# FAM110B (Protein FAM110B), Homo sapiens

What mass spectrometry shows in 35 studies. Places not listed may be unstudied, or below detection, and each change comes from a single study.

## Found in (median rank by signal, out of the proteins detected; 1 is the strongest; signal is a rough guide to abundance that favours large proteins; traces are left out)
skeletal muscle fibers  rank 1800 of 3200 (1 study)
heart left ventricle  rank 2600 of 6800 (2 studies, 660 to 4600)
iPSC-derived dopaminergic neurons  rank 3100 of 8800 (1 study)
22Rv1 cells  rank 3300 of 7300 (1 study)
BT-549 cells  rank 3600 of 7500 (1 study)
hESC-derived organoids  rank 3600 of 7200 (1 study)
VCaP cells  rank 4100 of 6300 (2 studies, 3300 to 4900)
neurons  rank 4000 of 5800 (1 study)
telencephalic organoids  rank 4000 of 5900 (1 study)
cortical organoids  rank 4100 of 6100 (1 study)
prefrontal cortex  rank 5000 of 8500 (1 study)
MAST109 cells  rank 5100 of 8700 (1 study)
Mast97 cells  rank 5100 of 8700 (1 study)
kidney tubular epithelial cells  rank 6100 of 9200 (1 study)
lentoid bodies  rank 6000 of 8700 (1 study)
KCNR cells  rank 6100 of 8700 (1 study)

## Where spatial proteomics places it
cytosol  SGBS adipocytes, SGBS preadipocytes

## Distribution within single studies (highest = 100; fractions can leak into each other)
MDA-MB-157 cells 100, HCC38 cells 65, T47D cells 58, SUM149PT cells 55, down to BT-20 cells 32

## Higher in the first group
human 22Rv1 prostate cancer cells vs human RWPE-1 benign prostate epithelial cells | 22Rv1 prostate cancer cells vs benign RWPE-1 cells, both in MEM | quantified only in 22Rv1 (n=3)
migrasomes purified from human 786-O renal carcinoma cells | ITM2B knockdown vs control | 1.7-fold (n=3)
human ASC/TERT1 adipose-derived mesenchymal stem cells carrying an empty vector | osteogenic induction for 14 days vs growth medium (day 0), mock control cells | quantified only in mock day 14 (n=3)
10-week cortical organoids differentiated from human induced pluripotent stem cells vs human induced pluripotent stem cells (UCLiOO017-A-1 line) | cortical organoids (IDMA medium) vs undifferentiated iPSCs | quantified only in IDMA organoid (n=3)
embryoid bodies differentiated from human HS980 embryonic stem cells vs human HS980 embryonic stem cells | embryoid body differentiation vs undifferentiated stem cells | 4.3-fold (n=3)
human Hep3B hepatoma cells with endogenous PNPLA3 (HiBiT-tagged) | PNPLA3-I148M vs wild-type PNPLA3, both treated with oleic acid for 16 h | 1.4-fold (n=8)
human hiPSC-derived Ngn2-induced neurons vs human hiPSCs | Ngn2-induced neurons (18 days) vs hiPSCs | 11-fold (n=2)
H9 human embryonic stem cells differentiating into induced neurons by NGN2 induction | day 4 vs day 0 of neuronal differentiation | 1.7-fold (n=2)
H9 human embryonic stem cells differentiating into induced neurons by NGN2 induction | day 6 vs day 0 of neuronal differentiation | 1.6-fold (n=2)
H9 human embryonic stem cells differentiating into induced neurons by NGN2 induction | day 12 vs day 0 of neuronal differentiation | 1.4-fold (n=2)
human iPSC-derived cells carrying doxycycline-inducible NGN2, cultured feeder-free | day 7 of neuronal induction vs undifferentiated iPSCs | 2-fold (n=3)
human iPSC-derived cells carrying doxycycline-inducible NGN2, cultured feeder-free | day 14 of neuronal induction vs undifferentiated iPSCs | 3.1-fold (n=3)
hSYN1::dTomato-positive cells FACS-sorted from telencephalic organoids grown from human H9 dual reporter stem cells | day 120 vs day 40 in hSYN1::dTomato+ neurons | 1.5-fold (n=3)
in vitro differentiated human SGBS adipocytes | 10 µM TBBPA vs DMSO (8 days) | 2-fold (n=4)
in vitro differentiated human SGBS adipocytes | 10 µM TCBPA vs DMSO (8 days) | 1.6-fold (n=4)
intact dorsal forebrain-enriched telencephalic organoids grown from human H9 embryonic stem cells | day 90 vs day 60 | 1.4-fold (n=3)

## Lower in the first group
human induced pluripotent stem cells 201B7 vs human dermal fibroblasts HDF1388 in culture | iPSC 201B7 vs parental dermal fibroblasts | 12-fold (n=3)
in vitro differentiated human SGBS adipocytes | 10 µM TBBPS vs DMSO (4 days) | 3.4-fold (n=4)
in vitro differentiated human SGBS adipocytes | rosiglitazone vs DMSO (8 days) | 2.1-fold (n=3)
in vitro differentiated human SGBS adipocytes | 10 µM TCBPS vs DMSO (8 days) | 2.1-fold (n=4)
human SH-SY5Y neuroblastoma cells | differentiation for 10 days vs undifferentiated, wild type | 1.9-fold (n=3)
human VCaP prostate cancer cells after 2 days in hormone-deprived medium | 1 nM R1881 for 28 h vs DMSO | 1.7-fold (n=3)

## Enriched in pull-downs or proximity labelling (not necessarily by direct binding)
streptavidin pull-downs from human Hep3B hepatocellular carcinoma cells expressing doxycycline-induced BirA-tagged proteins | BirA-alpha-catenin pull-down vs BirA empty vector | quantified only in BirA-CTNNA1 (n=4)

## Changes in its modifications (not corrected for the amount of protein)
S131 phosphorylation (Q8TC76): human BT-474 cells | 10% serum (10 min) vs untreated | 12-fold lower (n=4)
S16 phosphorylation (Q8TC76): human BT-474 cells | 10% serum (10 min) vs untreated | 2.8-fold higher (n=4)
S173 phosphorylation (Q8TC76): human pluripotent stem cells differentiating into cerebral organoids | 4 days vs 0 min of differentiation | 1.8-fold higher (n=4)
S173 phosphorylation (Q8TC76): human pluripotent stem cells differentiating into cerebral organoids | 8 days vs 0 min of differentiation | 3.3-fold higher (n=4)
S173 phosphorylation (Q8TC76): human U251 glioblastoma cells | 10 µM ALGERNON (72 h) vs untreated | 2.1-fold lower (n=4)
S235 phosphorylation (Q8TC76): human cardiac myocytes (HCM) in culture | 10% serum (10 min) vs untreated | 2.9-fold higher (n=4)
S259 phosphorylation (Q8TC76): human pluripotent stem cells differentiating into cerebral organoids | 4 days vs 0 min of differentiation | 2.1-fold higher (n=4)
S259 phosphorylation (Q8TC76): human pluripotent stem cells differentiating into cerebral organoids | 8 days vs 0 min of differentiation | 4.4-fold higher (n=4)
S261 phosphorylation (Q8TC76): human pluripotent stem cells differentiating into cerebral organoids | 4 days vs 0 min of differentiation | 2.3-fold higher (n=4)
S261 phosphorylation (Q8TC76): human pluripotent stem cells differentiating into cerebral organoids | 8 days vs 0 min of differentiation | 4.9-fold higher (n=4)
S301 phosphorylation (Q8TC76): human MCF7 breast cancer cells | long-term estrogen-deprived (LTED) vs parental, both serum-starved and unstimulated | 6.4-fold higher (n=3)
S301 phosphorylation (Q8TC76): human MCF7 breast cancer cells | long-term estrogen-deprived (LTED) cells in their own estrogen-free medium vs parental cells in normal medium | 7.1-fold higher (n=3)
S301 phosphorylation (Q8TC76): human OE19 oesophageal adenocarcinoma cells | lapatinib (24 h) vs DMSO | 2.7-fold lower (n=3)
S301 phosphorylation (Q8TC76): human RPE1 epithelial cells | DYRK1B-SFB overexpression (doxycycline, 36 h) vs DYRK1B control line | 1.8-fold higher (n=2)
S301 phosphorylation (Q8TC76): human pluripotent stem cells differentiating into cerebral organoids | 4 days vs 0 min of differentiation | 1.7-fold higher (n=4)
S301 phosphorylation (Q8TC76): human pluripotent stem cells differentiating into cerebral organoids | 8 days vs 0 min of differentiation | 3.5-fold higher (n=4)
S95 phosphorylation (Q8TC76): human pluripotent stem cells differentiating into cerebral organoids | 4 days vs 0 min of differentiation | 1.8-fold higher (n=4)
S95 phosphorylation (Q8TC76): human pluripotent stem cells differentiating into cerebral organoids | 8 days vs 0 min of differentiation | 3.3-fold higher (n=4)